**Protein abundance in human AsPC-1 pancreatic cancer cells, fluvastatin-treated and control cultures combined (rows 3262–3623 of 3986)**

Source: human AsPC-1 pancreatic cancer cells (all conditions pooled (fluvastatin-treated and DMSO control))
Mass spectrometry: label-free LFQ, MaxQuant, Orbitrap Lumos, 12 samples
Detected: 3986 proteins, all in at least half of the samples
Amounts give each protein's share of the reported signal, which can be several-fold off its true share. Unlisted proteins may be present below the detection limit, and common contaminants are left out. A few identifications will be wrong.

3262. TCIRG1 (V-type proton ATPase 116 kDa subunit a 3); 7.6 ppm
3263. RNASEH2A (Ribonuclease H2 subunit A); 7.6 ppm, detected in 10 of 12
3264. VCPIP1 (Deubiquitinating protein VCPIP1); 7.6 ppm
3265. PTK2B (Protein-tyrosine kinase 2-beta); 7.5 ppm
3266. GFER (FAD-linked sulfhydryl oxidase ALR); 7.5 ppm
3267. AFF4 (AF4/FMR2 family member 4); 7.5 ppm
3268. COQ6 (Ubiquinone biosynthesis monooxygenase COQ6, mitochondrial); 7.5 ppm
3269. VPS26B (Vacuolar protein sorting-associated protein 26B); 7.5 ppm
3270. INIP (SOSS complex subunit C); 7.5 ppm, detected in 11 of 12
3271. GSK3A (Glycogen synthase kinase-3 alpha); 7.5 ppm
3272. HECTD1 (E3 ubiquitin-protein ligase HECTD1); 7.5 ppm
3273. HELLS (Lymphoid-specific helicase); 7.5 ppm
3274. UBASH3B (Ubiquitin-associated and SH3 domain-containing protein B); 7.5 ppm
3275. SMARCD1 (SWI/SNF-related matrix-associated actin-dependent regulator of chromatin subfamily D member 1); 7.5 ppm
3276. GSTCD (Glutathione S-transferase C-terminal domain-containing protein); 7.5 ppm
3277. IRGQ (Immunity-related GTPase family Q protein); 7.5 ppm, detected in 11 of 12
3278. COQ9 (Ubiquinone biosynthesis protein COQ9, mitochondrial); 7.4 ppm
3279. FOXRED1 (FAD-dependent oxidoreductase domain-containing protein 1); 7.4 ppm
3280. CARS2 (Probable cysteine--tRNA ligase, mitochondrial); 7.4 ppm
3281. KIF1B (Kinesin-like protein KIF1B); 7.4 ppm
3282. EEPD1 (Endonuclease/exonuclease/phosphatase family domain-containing protein 1); 7.4 ppm
3283. WDR46 (WD repeat-containing protein 46); 7.4 ppm, detected in 11 of 12
3284. FGD4 (FYVE, RhoGEF and PH domain-containing protein 4); 7.4 ppm
3285. IMP3 (U3 small nucleolar ribonucleoprotein protein IMP3); 7.4 ppm, detected in 10 of 12
3286. MLLT1 (Protein ENL); 7.4 ppm
3287. RAB4A (Ras-related protein Rab-4A); 7.4 ppm
3288. C11orf68 (UPF0696 protein C11orf68); 7.4 ppm, detected in 9 of 12
3289. GALNT7 (N-acetylgalactosaminyltransferase 7); 7.4 ppm
3290. HPDL (4-hydroxyphenylpyruvate dioxygenase-like protein); 7.3 ppm, detected in 11 of 12
3291. NHEJ1 (Non-homologous end-joining factor 1); 7.3 ppm, detected in 10 of 12
3292. SLC25A12 (Electrogenic aspartate/glutamate antiporter SLC25A12, mitochondrial); 7.3 ppm, detected in 9 of 12
3293. CFAP298 (Cilia- and flagella-associated protein 298); 7.3 ppm
3294. GTF2H2C/GTF2H2 (General transcription factor IIH subunit 2-like protein); 7.3 ppm
3295. RIOX2 (Ribosomal oxygenase 2); 7.3 ppm, detected in 11 of 12
3296. ATPAF1 (ATP synthase mitochondrial F1 complex assembly factor 1); 7.3 ppm
3297. FBXW11/BTRC (F-box/WD repeat-containing protein 11); 7.3 ppm, detected in 10 of 12
3298. HNF1A (Hepatocyte nuclear factor 1-alpha); 7.3 ppm
3299. SAFB2 (Scaffold attachment factor B2); 7.3 ppm
3300. GOLGA4 (Golgin subfamily A member 4); 7.3 ppm
3301. DBR1 (Lariat debranching enzyme); 7.3 ppm
3302. UBP1 (Upstream-binding protein 1); 7.2 ppm
3303. MRPL32 (Large ribosomal subunit protein bL32m); 7.2 ppm
3304. AKAP9 (A-kinase anchor protein 9); 7.2 ppm
3305. TTC4 (Tetratricopeptide repeat protein 4); 7.2 ppm
3306. RAB22A (Ras-related protein Rab-22A); 7.2 ppm
3307. KEAP1 (Kelch-like ECH-associated protein 1); 7.2 ppm, detected in 11 of 12
3308. DHPS (Deoxyhypusine synthase); 7.2 ppm
3309. OARD1 (ADP-ribose glycohydrolase OARD1); 7.2 ppm
3310. NMT2 (Glycylpeptide N-tetradecanoyltransferase 2); 7.2 ppm
3311. HSPA2 (Heat shock-related 70 kDa protein 2); 7.2 ppm, detected in 11 of 12
3312. OSBPL2 (Oxysterol-binding protein-related protein 2); 7.2 ppm
3313. NCBP2 (Nuclear cap-binding protein subunit 2); 7.2 ppm, detected in 11 of 12
3314. LIG3 (DNA ligase 3); 7.1 ppm
3315. ALG1 (Chitobiosyldiphosphodolichol beta-mannosyltransferase); 7.1 ppm, detected in 9 of 12
3316. ANKRD28 (Serine/threonine-protein phosphatase 6 regulatory ankyrin repeat subunit A); 7.1 ppm
3317. LCLAT1 (Lysocardiolipin acyltransferase 1); 7.1 ppm, detected in 10 of 12
3318. TAF6 (Transcription initiation factor TFIID subunit 6); 7.1 ppm
3319. UTP6 (U3 small nucleolar RNA-associated protein 6 homolog); 7.1 ppm
3320. SMURF1 (E3 ubiquitin-protein ligase SMURF1); 7.1 ppm
3321. SEC24D (Protein transport protein Sec24D); 7.1 ppm
3322. ERI1 (3'-5' exoribonuclease 1); 7 ppm
3323. ZMYM3 (Zinc finger MYM-type protein 3); 7 ppm
3324. RPF2 (Ribosome production factor 2 homolog); 7 ppm
3325. MBD2 (Methyl-CpG-binding domain protein 2); 7 ppm, detected in 11 of 12
3326. GOLT1B (Vesicle transport protein GOT1B); 7 ppm, detected in 11 of 12
3327. FCSK (L-fucose kinase); 7 ppm
3328. GTF3C2 (General transcription factor 3C polypeptide 2); 7 ppm, detected in 11 of 12
3329. ACTR5 (Actin-related protein 5); 7 ppm
3330. OASL (2'-5'-oligoadenylate synthase-like protein); 7 ppm
3331. STK38L (Serine/threonine-protein kinase 38-like); 7 ppm, detected in 10 of 12
3332. DNAJC10 (DnaJ homolog subfamily C member 10); 7 ppm
3333. SNAP29 (Synaptosomal-associated protein 29); 7 ppm
3334. SIK3 (Serine/threonine-protein kinase SIK3); 7 ppm, detected in 8 of 12
3335. MTX2 (Metaxin-2); 7 ppm
3336. SLX9 (Ribosome biogenesis protein SLX9 homolog); 7 ppm
3337. PRORP (Mitochondrial ribonuclease P catalytic subunit); 6.9 ppm, detected in 11 of 12
3338. KDSR (3-ketodihydrosphingosine reductase); 6.9 ppm
3339. KIF16B (Kinesin-like protein KIF16B); 6.9 ppm
3340. NECAP2 (Adaptin ear-binding coat-associated protein 2); 6.9 ppm, detected in 10 of 12
3341. PRTFDC1 (Phosphoribosyltransferase domain-containing protein 1); 6.9 ppm
3342. DHX36 (ATP-dependent DNA/RNA helicase DHX36); 6.9 ppm
3343. TMEM165 (Putative divalent cation/proton antiporter TMEM165); 6.9 ppm
3344. ARIH2 (E3 ubiquitin-protein ligase ARIH2); 6.9 ppm
3345. LYPLAL1 (Lysophospholipase-like protein 1); 6.9 ppm
3346. DPF2 (Zinc finger protein ubi-d4); 6.9 ppm, detected in 11 of 12
3347. MDC1 (Mediator of DNA damage checkpoint protein 1); 6.9 ppm
3348. PIGK (GPI-anchor transamidase); 6.9 ppm
3349. CACUL1 (CDK2-associated and cullin domain-containing protein 1); 6.9 ppm
3350. VCAN (Versican core protein); 6.8 ppm
3351. ORC2 (Origin recognition complex subunit 2); 6.8 ppm
3352. HMG20A (High mobility group protein 20A); 6.8 ppm, detected in 11 of 12
3353. CDC16 (Cell division cycle protein 16 homolog); 6.8 ppm
3354. PSMB9 (Proteasome subunit beta type-9); 6.8 ppm, detected in 10 of 12
3355. GTF2E1 (General transcription factor IIE subunit 1); 6.8 ppm, detected in 11 of 12
3356. TRMT2A (tRNA (uracil-5-)-methyltransferase homolog A); 6.8 ppm
3357. CNOT3 (CCR4-NOT transcription complex subunit 3); 6.7 ppm
3358. QKI (KH domain-containing RNA-binding protein QKI); 6.7 ppm, detected in 10 of 12
3359. MTG1 (Mitochondrial ribosome-associated GTPase 1); 6.7 ppm
3360. CNOT4 (CCR4-NOT transcription complex subunit 4); 6.7 ppm
3361. LPCAT1 (Lysophosphatidylcholine acyltransferase 1); 6.7 ppm
3362. HIP1R (Huntingtin-interacting protein 1-related protein); 6.7 ppm
3363. OCLN (Occludin); 6.7 ppm
3364. UBQLN2 (Ubiquilin-2); 6.7 ppm
3365. HSD17B2 (17-beta-hydroxysteroid dehydrogenase type 2); 6.7 ppm
3366. PHKB (Phosphorylase b kinase regulatory subunit beta); 6.7 ppm
3367. ALAS1 (5-aminolevulinate synthase, non-specific, mitochondrial); 6.6 ppm, detected in 9 of 12
3368. YES1 (Tyrosine-protein kinase Yes); 6.6 ppm
3369. DTX2 (Probable E3 ubiquitin-protein ligase DTX2); 6.6 ppm, detected in 11 of 12
3370. SPATS2 (Spermatogenesis-associated serine-rich protein 2); 6.6 ppm
3371. IKBKG (NF-kappa-B essential modulator); 6.6 ppm
3372. DNAJB12 (DnaJ homolog subfamily B member 12); 6.6 ppm
3373. SPCS3 (Signal peptidase complex subunit 3); 6.6 ppm, detected in 9 of 12
3374. XPO4 (Exportin-4); 6.6 ppm
3375. INTS6 (Integrator complex subunit 6); 6.6 ppm
3376. VARS2 (Valine--tRNA ligase, mitochondrial); 6.6 ppm
3377. RMND5A (E3 ubiquitin-protein transferase RMND5A); 6.6 ppm, detected in 8 of 12
3378. PDLIM2 (PDZ and LIM domain protein 2); 6.6 ppm
3379. ALKBH5 (RNA demethylase ALKBH5); 6.5 ppm
3380. CLPB (Mitochondrial disaggregase); 6.5 ppm
3381. CRTAP (Cartilage-associated protein); 6.5 ppm, detected in 11 of 12
3382. DHRS7B (Dehydrogenase/reductase SDR family member 7B); 6.5 ppm
3383. BET1 (BET1 homolog); 6.5 ppm
3384. POP7 (Ribonuclease P protein subunit p20); 6.5 ppm, detected in 10 of 12
3385. GLMN (Glomulin); 6.5 ppm, detected in 9 of 12
3386. MAD2L1 (Mitotic spindle assembly checkpoint protein MAD2A); 6.5 ppm
3387. BCL2L15 (Bcl-2-like protein 15); 6.5 ppm
3388. BOD1L1 (Biorientation of chromosomes in cell division protein 1-like 1); 6.5 ppm
3389. INTS4 (Integrator complex subunit 4); 6.5 ppm
3390. DHRS3 (Short-chain dehydrogenase/reductase 3); 6.5 ppm
3391. PIK3C2A (Phosphatidylinositol 4-phosphate 3-kinase C2 domain-containing subunit alpha); 6.4 ppm
3392. LEMD3 (Inner nuclear membrane protein Man1); 6.4 ppm
3393. CD46 (Membrane cofactor protein); 6.4 ppm, detected in 11 of 12
3394. RGPD3 (RanBP2-like and GRIP domain-containing protein 3); 6.4 ppm, detected in 8 of 12
3395. CHP1 (Calcineurin B homologous protein 1); 6.4 ppm, detected in 10 of 12
3396. TMLHE (Trimethyllysine dioxygenase, mitochondrial); 6.4 ppm, detected in 11 of 12
3397. RSL24D1 (Probable ribosome biogenesis protein RLP24); 6.4 ppm, detected in 11 of 12
3398. PGRMC2 (Membrane-associated progesterone receptor component 2); 6.4 ppm, detected in 7 of 12
3399. ZC3HC1 (Zinc finger C3HC-type protein 1); 6.4 ppm, detected in 11 of 12
3400. HECTD3 (E3 ubiquitin-protein ligase HECTD3); 6.4 ppm
3401. DNM3 (Dynamin-3); 6.4 ppm
3402. PLCD3 (1-phosphatidylinositol 4,5-bisphosphate phosphodiesterase delta-3); 6.4 ppm, detected in 9 of 12
3403. MTA3 (Metastasis-associated protein MTA3); 6.4 ppm
3404. CRNKL1 (Crooked neck-like protein 1); 6.3 ppm
3405. PCCA (Propionyl-CoA carboxylase alpha chain, mitochondrial); 6.3 ppm, detected in 11 of 12
3406. ARPIN (Arpin); 6.3 ppm
3407. HSF1 (Heat shock factor protein 1); 6.3 ppm, detected in 9 of 12
3408. LAGE3 (EKC/KEOPS complex subunit LAGE3); 6.3 ppm
3409. UBE2E2/UBE2E3 (Ubiquitin-conjugating enzyme E2 E2); 6.3 ppm
3410. SGK2 (Serine/threonine-protein kinase Sgk2); 6.3 ppm, detected in 11 of 12
3411. PPP2R5A (Serine/threonine-protein phosphatase 2A 56 kDa regulatory subunit alpha isoform); 6.3 ppm
3412. TBC1D23 (TBC1 domain family member 23); 6.3 ppm, detected in 10 of 12
3413. GLRX2 (Glutaredoxin-2, mitochondrial); 6.3 ppm
3414. TRADD (Tumor necrosis factor receptor type 1-associated DEATH domain protein); 6.3 ppm, detected in 11 of 12
3415. ZBTB7A (Zinc finger and BTB domain-containing protein 7A); 6.3 ppm
3416. CCDC25 (Coiled-coil domain-containing protein 25); 6.3 ppm
3417. HSD17B8 ((3R)-3-hydroxyacyl-CoA dehydrogenase); 6.2 ppm
3418. REPS1 (RalBP1-associated Eps domain-containing protein 1); 6.2 ppm
3419. PGAM5 (Serine/threonine-protein phosphatase PGAM5, mitochondrial); 6.2 ppm, detected in 9 of 12
3420. LZTFL1 (Leucine zipper transcription factor-like protein 1); 6.2 ppm
3421. GSDME (Gasdermin-E); 6.2 ppm
3422. MZT2A/MZT2B (Mitotic-spindle organizing protein 2A); 6.2 ppm
3423. CDC40 (Pre-mRNA-processing factor 17); 6.2 ppm
3424. MECP2 (Methyl-CpG-binding protein 2); 6.2 ppm
3425. GABPA (GA-binding protein alpha chain); 6.2 ppm, detected in 11 of 12
3426. EHMT1 (Histone-lysine N-methyltransferase EHMT1); 6.2 ppm
3427. MFAP1 (Microfibrillar-associated protein 1); 6.1 ppm
3428. SIRT2 (NAD-dependent protein deacetylase sirtuin-2); 6.1 ppm, detected in 11 of 12
3429. CDC42EP4 (Cdc42 effector protein 4); 6.1 ppm
3430. BAZ2A (Bromodomain adjacent to zinc finger domain protein 2A); 6.1 ppm
3431. ATP9A (Probable phospholipid-transporting ATPase IIA); 6.1 ppm, detected in 11 of 12
3432. NAF1 (H/ACA ribonucleoprotein complex non-core subunit NAF1); 6.1 ppm
3433. DNAJB6 (DnaJ homolog subfamily B member 6); 6.1 ppm
3434. CSNK1D (Casein kinase I isoform delta); 6.1 ppm
3435. HS1BP3 (HCLS1-binding protein 3); 6 ppm
3436. PHF14 (PHD finger protein 14); 6 ppm
3437. TCF25 (Ribosome quality control complex subunit TCF25); 6 ppm
3438. PDE4DIP (Myomegalin); 6 ppm
3439. ISY1 (Pre-mRNA-splicing factor ISY1 homolog); 6 ppm
3440. AARS2 (Alanine--tRNA ligase, mitochondrial); 6 ppm, detected in 11 of 12
3441. ERMP1 (Endoplasmic reticulum metallopeptidase 1); 6 ppm
3442. DNTTIP2 (Deoxynucleotidyltransferase terminal-interacting protein 2); 6 ppm
3443. TCAF1 (TRPM8 channel-associated factor 1); 6 ppm, detected in 11 of 12
3444. CDC42EP2 (Cdc42 effector protein 2); 5.9 ppm, detected in 11 of 12
3445. EFNB1 (Ephrin-B1); 5.9 ppm, detected in 7 of 12
3446. FAM136A (Protein FAM136A); 5.9 ppm
3447. PUM3 (Pumilio homolog 3); 5.9 ppm, detected in 11 of 12
3448. HRAS (GTPase HRas); 5.9 ppm, detected in 11 of 12
3449. CLMN (Calmin); 5.9 ppm
3450. GPX1 (Glutathione peroxidase 1); 5.9 ppm
3451. WIZ (Protein Wiz); 5.9 ppm
3452. PEX14 (Peroxisomal membrane protein PEX14); 5.9 ppm, detected in 9 of 12
3453. PRUNE1 (Exopolyphosphatase PRUNE1); 5.9 ppm
3454. MON2 (Protein MON2 homolog); 5.9 ppm
3455. COG1 (Conserved oligomeric Golgi complex subunit 1); 5.9 ppm
3456. MTM1 (Myotubularin); 5.9 ppm, detected in 10 of 12
3457. P3H1 (Prolyl 3-hydroxylase 1); 5.9 ppm
3458. EXOC5 (Exocyst complex component 5); 5.9 ppm
3459. POP4 (Ribonuclease P protein subunit p29); 5.9 ppm
3460. ACYP1 (Acylphosphatase-1); 5.9 ppm
3461. SPATA20 (Spermatogenesis-associated protein 20); 5.9 ppm
3462. NDUFB10 (NADH dehydrogenase [ubiquinone] 1 beta subcomplex subunit 10); 5.8 ppm, detected in 11 of 12
3463. DPY30 (Protein dpy-30 homolog); 5.8 ppm, detected in 7 of 12
3464. SIGMAR1 (Sigma non-opioid intracellular receptor 1); 5.8 ppm, detected in 9 of 12
3465. ARSA (Arylsulfatase A); 5.8 ppm, detected in 11 of 12
3466. RPS6KB2 (Ribosomal protein S6 kinase beta-2); 5.8 ppm
3467. ARFGEF1 (Brefeldin A-inhibited guanine nucleotide-exchange protein 1); 5.8 ppm
3468. PAM16 (Mitochondrial import inner membrane translocase subunit TIM16); 5.8 ppm
3469. ATRX (Transcriptional regulator ATRX); 5.8 ppm
3470. C9orf78 (Splicing factor C9orf78); 5.8 ppm
3471. ZBTB8OS (Protein archease); 5.8 ppm, detected in 11 of 12
3472. PCLAF (PCNA-associated factor); 5.8 ppm
3473. GPX4 (Phospholipid hydroperoxide glutathione peroxidase GPX4); 5.8 ppm, detected in 10 of 12
3474. STARD7 (StAR-related lipid transfer protein 7, mitochondrial); 5.8 ppm, detected in 9 of 12
3475. SLC7A5 (Large neutral amino acids transporter small subunit 1); 5.8 ppm
3476. RING1 (E3 ubiquitin-protein ligase RING1); 5.7 ppm, detected in 10 of 12
3477. NRP1 (Neuropilin-1); 5.7 ppm, detected in 11 of 12
3478. FBXO21 (F-box only protein 21); 5.7 ppm
3479. HTRA2 (Serine protease HTRA2, mitochondrial); 5.7 ppm
3480. FLOT1 (Flotillin-1); 5.7 ppm
3481. SESTD1 (SEC14 domain and spectrin repeat-containing protein 1); 5.7 ppm
3482. NDUFS6 (NADH dehydrogenase [ubiquinone] iron-sulfur protein 6, mitochondrial); 5.7 ppm, detected in 11 of 12
3483. POLR3A (DNA-directed RNA polymerase III subunit RPC1); 5.7 ppm
3484. IRF3 (Interferon regulatory factor 3); 5.7 ppm
3485. RBKS (Ribokinase); 5.7 ppm, detected in 11 of 12
3486. PWP1 (Periodic tryptophan protein 1 homolog); 5.7 ppm, detected in 9 of 12
3487. WRNIP1 (ATPase WRNIP1); 5.7 ppm
3488. PEG10 (Retrotransposon-derived protein PEG10); 5.7 ppm
3489. MED20 (Mediator of RNA polymerase II transcription subunit 20); 5.7 ppm, detected in 11 of 12
3490. THBD (Thrombomodulin); 5.7 ppm, detected in 6 of 12
3491. TPD52L1 (Tumor protein D53); 5.7 ppm, detected in 11 of 12
3492. TRIM3 (Tripartite motif-containing protein 3); 5.6 ppm
3493. HPF1 (Histone PARylation factor 1); 5.6 ppm
3494. CCM2 (Cerebral cavernous malformations 2 protein); 5.6 ppm, detected in 10 of 12
3495. TUBGCP3 (Gamma-tubulin complex component 3); 5.6 ppm
3496. WDR33 (pre-mRNA 3' end processing protein WDR33); 5.6 ppm
3497. CASP2 (Caspase-2); 5.6 ppm
3498. RCL1 (RNA 3'-terminal phosphate cyclase-like protein); 5.6 ppm, detected in 11 of 12
3499. PDP1 ([Pyruvate dehydrogenase [acetyl-transferring]]-phosphatase 1, mitochondrial); 5.6 ppm
3500. PPP4R3A (Serine/threonine-protein phosphatase 4 regulatory subunit 3A); 5.6 ppm
3501. MICALL2 (MICAL-like protein 2); 5.6 ppm
3502. RABEP2 (Rab GTPase-binding effector protein 2); 5.5 ppm, detected in 11 of 12
3503. RELCH (RAB11-binding protein RELCH); 5.5 ppm
3504. ELF1 (ETS-related transcription factor Elf-1); 5.5 ppm
3505. SPAST (Spastin); 5.5 ppm
3506. CTTNBP2NL (CTTNBP2 N-terminal-like protein); 5.5 ppm
3507. PNPLA2 (Patatin-like phospholipase domain-containing protein 2); 5.5 ppm, detected in 8 of 12
3508. OTULIN (Ubiquitin thioesterase otulin); 5.5 ppm
3509. PRC1 (Protein regulator of cytokinesis 1); 5.5 ppm
3510. WAC (WW domain-containing adapter protein with coiled-coil); 5.5 ppm, detected in 9 of 12
3511. PSME3IP1 (PSME3-interacting protein); 5.5 ppm
3512. TCF7L2 (Transcription factor 7-like 2); 5.5 ppm, detected in 11 of 12
3513. GPN1 (GPN-loop GTPase 1); 5.5 ppm, detected in 11 of 12
3514. CRLF3 (Cytokine receptor-like factor 3); 5.5 ppm, detected in 9 of 12
3515. INTS5 (Integrator complex subunit 5); 5.4 ppm
3516. MRPL10 (Large ribosomal subunit protein uL10m); 5.4 ppm, detected in 7 of 12
3517. ARMC6 (Armadillo repeat-containing protein 6); 5.4 ppm, detected in 11 of 12
3518. THADA (tRNA (32-2'-O)-methyltransferase regulator THADA); 5.4 ppm
3519. ZFP91 (E3 ubiquitin-protein ligase ZFP91); 5.4 ppm
3520. CDC23 (Cell division cycle protein 23 homolog); 5.4 ppm, detected in 11 of 12
3521. RRAS2 (Ras-related protein R-Ras2); 5.4 ppm
3522. TCP11L1 (T-complex protein 11-like protein 1); 5.4 ppm
3523. SMAP1 (Stromal membrane-associated protein 1); 5.4 ppm
3524. UBXN6 (UBX domain-containing protein 6); 5.4 ppm, detected in 11 of 12
3525. RFC1 (Replication factor C subunit 1); 5.4 ppm
3526. MRPL58 (Large ribosomal subunit protein mL62); 5.3 ppm
3527. FLOT2 (Flotillin-2); 5.3 ppm, detected in 11 of 12
3528. SNX7 (Sorting nexin-7); 5.3 ppm
3529. ORC5 (Origin recognition complex subunit 5); 5.3 ppm
3530. MINK1 (Misshapen-like kinase 1); 5.3 ppm
3531. COG4 (Conserved oligomeric Golgi complex subunit 4); 5.3 ppm
3532. DERL1 (Derlin-1); 5.3 ppm, detected in 11 of 12
3533. DDX51 (ATP-dependent RNA helicase DDX51); 5.3 ppm, detected in 8 of 12
3534. UBL5 (Ubiquitin-like protein 5); 5.3 ppm
3535. RABGAP1L (Rab GTPase-activating protein 1-like); 5.3 ppm
3536. ARHGEF10 (Rho guanine nucleotide exchange factor 10); 5.3 ppm
3537. AGAP1/AGAP11/AGAP5 (Arf-GAP with GTPase, ANK repeat and PH domain-containing protein 1); 5.3 ppm, detected in 8 of 12
3538. KIAA1217 (Sickle tail protein homolog); 5.3 ppm
3539. CREG1 (Protein CREG1); 5.3 ppm
3540. SDCCAG8 (Serologically defined colon cancer antigen 8); 5.3 ppm
3541. BAG5 (BAG family molecular chaperone regulator 5); 5.3 ppm
3542. EGLN1 (Egl nine homolog 1); 5.3 ppm, detected in 11 of 12
3543. PIR (Pirin); 5.3 ppm
3544. CNOT11 (CCR4-NOT transcription complex subunit 11); 5.3 ppm, detected in 11 of 12
3545. INTS9 (Integrator complex subunit 9); 5.3 ppm
3546. AKT1S1 (Proline-rich AKT1 substrate 1); 5.2 ppm
3547. ENDOG (Endonuclease G, mitochondrial); 5.2 ppm, detected in 11 of 12
3548. YTHDC2 (3'-5' RNA helicase YTHDC2); 5.2 ppm, detected in 10 of 12
3549. ELP3 (Elongator complex protein 3); 5.2 ppm
3550. RAP1GAP2 (Rap1 GTPase-activating protein 2); 5.2 ppm, detected in 9 of 12
3551. CAMSAP2 (Calmodulin-regulated spectrin-associated protein 2); 5.2 ppm
3552. MED14 (Mediator of RNA polymerase II transcription subunit 14); 5.2 ppm
3553. MBNL2 (Muscleblind-like protein 2); 5.2 ppm, detected in 10 of 12
3554. MED4 (Mediator of RNA polymerase II transcription subunit 4); 5.2 ppm
3555. ISG20 (Interferon-stimulated gene 20 kDa protein); 5.1 ppm, detected in 10 of 12
3556. PPHLN1 (Periphilin-1); 5.1 ppm, detected in 10 of 12
3557. MED24 (Mediator of RNA polymerase II transcription subunit 24); 5.1 ppm
3558. ISYNA1 (Inositol-3-phosphate synthase 1); 5.1 ppm, detected in 8 of 12
3559. REPIN1 (DNA-binding protein REPIN1); 5.1 ppm
3560. SRBD1 (S1 RNA-binding domain-containing protein 1); 5.1 ppm
3561. SELENOF (Selenoprotein F); 5.1 ppm
3562. TMEM214 (Transmembrane protein 214); 5.1 ppm, detected in 10 of 12
3563. DNAJC21 (DnaJ homolog subfamily C member 21); 5.1 ppm, detected in 10 of 12
3564. GPD1L (Glycerol-3-phosphate dehydrogenase 1-like protein); 5 ppm
3565. CCNT1 (Cyclin-T1); 5 ppm, detected in 8 of 12
3566. ANAPC5 (Anaphase-promoting complex subunit 5); 5 ppm
3567. SCAF1 (Splicing factor, arginine/serine-rich 19); 5 ppm
3568. TRAF6 (TNF receptor-associated factor 6); 5 ppm
3569. TJAP1 (Tight junction-associated protein 1); 5 ppm, detected in 11 of 12
3570. CLASP2 (CLIP-associating protein 2); 5 ppm, detected in 10 of 12
3571. CHCHD10 (Coiled-coil-helix-coiled-coil-helix domain-containing protein 10, mitochondrial); 4.9 ppm, detected in 8 of 12
3572. METTL15 (12S rRNA N(4)-cytidine methyltransferase METTL15); 4.9 ppm
3573. CHAC2 (Glutathione-specific gamma-glutamylcyclotransferase 2); 4.9 ppm, detected in 11 of 12
3574. MYO5B (Unconventional myosin-Vb); 4.9 ppm, detected in 11 of 12
3575. NIPBL (Nipped-B-like protein); 4.9 ppm
3576. POLD3 (DNA polymerase delta subunit 3); 4.9 ppm, detected in 11 of 12
3577. NUCB2 (Nucleobindin-2); 4.9 ppm, detected in 11 of 12
3578. MUC17 (Mucin-17); 4.9 ppm
3579. CC2D1A (Coiled-coil and C2 domain-containing protein 1A); 4.9 ppm
3580. IKBKB (Inhibitor of nuclear factor kappa-B kinase subunit beta); 4.8 ppm
3581. NFAT5 (Nuclear factor of activated T-cells 5); 4.8 ppm, detected in 11 of 12
3582. UXS1 (UDP-glucuronic acid decarboxylase 1); 4.8 ppm, detected in 8 of 12
3583. PTPRK (Receptor-type tyrosine-protein phosphatase kappa); 4.8 ppm, detected in 11 of 12
3584. ALPP (Alkaline phosphatase, placental type); 4.8 ppm, detected in 11 of 12
3585. PPCDC (Phosphopantothenoylcysteine decarboxylase); 4.8 ppm
3586. XPNPEP3 (Xaa-Pro aminopeptidase 3); 4.8 ppm
3587. NCDN (Neurochondrin); 4.8 ppm
3588. KYAT1 (Kynurenine--oxoglutarate transaminase 1); 4.8 ppm, detected in 11 of 12
3589. SSR3 (Translocon-associated protein subunit gamma); 4.8 ppm, detected in 7 of 12
3590. RMDN3 (Regulator of microtubule dynamics protein 3); 4.8 ppm, detected in 11 of 12
3591. PRCP (Lysosomal Pro-X carboxypeptidase); 4.7 ppm, detected in 11 of 12
3592. WASHC2C (WASH complex subunit 2C); 4.7 ppm, detected in 8 of 12
3593. YME1L1 (ATP-dependent zinc metalloprotease YME1L1); 4.7 ppm, detected in 11 of 12
3594. SHB (SH2 domain-containing adapter protein B); 4.7 ppm
3595. SYVN1 (E3 ubiquitin-protein ligase synoviolin); 4.7 ppm, detected in 9 of 12
3596. PIK3C3 (Phosphatidylinositol 3-kinase catalytic subunit type 3); 4.7 ppm
3597. RPP38 (Ribonuclease P protein subunit p38); 4.7 ppm, detected in 10 of 12
3598. TAF4 (Transcription initiation factor TFIID subunit 4); 4.7 ppm
3599. GOSR1 (Golgi SNAP receptor complex member 1); 4.7 ppm, detected in 11 of 12
3600. WDR70 (WD repeat-containing protein 70); 4.7 ppm, detected in 11 of 12
3601. STX12 (Syntaxin-12); 4.7 ppm
3602. LAMB1 (Laminin subunit beta-1); 4.7 ppm, detected in 11 of 12
3603. PPM1A (Protein phosphatase 1A); 4.7 ppm, detected in 11 of 12
3604. RSRC2 (Arginine/serine-rich coiled-coil protein 2); 4.7 ppm, detected in 10 of 12
3605. TSSC4 (U5 small nuclear ribonucleoprotein TSSC4); 4.7 ppm, detected in 10 of 12
3606. NEDD1 (Protein NEDD1); 4.6 ppm
3607. FNBP4 (Formin-binding protein 4); 4.6 ppm
3608. UBAP1 (Ubiquitin-associated protein 1); 4.6 ppm
3609. SOD1 (Superoxide dismutase [Cu-Zn]); 4.6 ppm, detected in 10 of 12
3610. SPON1 (Spondin-1); 4.6 ppm, detected in 10 of 12
3611. NUDT16 (U8 snoRNA-decapping enzyme); 4.6 ppm, detected in 11 of 12
3612. CYP20A1 (Cytochrome P450 20A1); 4.6 ppm
3613. FTSJ1 (tRNA (cytidine(32)/guanosine(34)-2'-O)-methyltransferase); 4.6 ppm
3614. GOLGA2 (Golgin subfamily A member 2); 4.6 ppm
3615. CD63 (CD63 antigen); 4.6 ppm, detected in 7 of 12
3616. BCAP29 (B-cell receptor-associated protein 29); 4.6 ppm
3617. NDUFA13 (NADH dehydrogenase [ubiquinone] 1 alpha subcomplex subunit 13); 4.6 ppm, detected in 7 of 12
3618. TEX10 (Testis-expressed protein 10); 4.6 ppm
3619. HEXA (Beta-hexosaminidase subunit alpha); 4.6 ppm, detected in 9 of 12
3620. ARMC10 (Armadillo repeat-containing protein 10); 4.5 ppm
3621. MFN2 (Mitofusin-2); 4.5 ppm
3622. OTUD7B (OTU domain-containing protein 7B); 4.5 ppm
3623. PAK1IP1 (p21-activated protein kinase-interacting protein 1); 4.5 ppm, detected in 11 of 12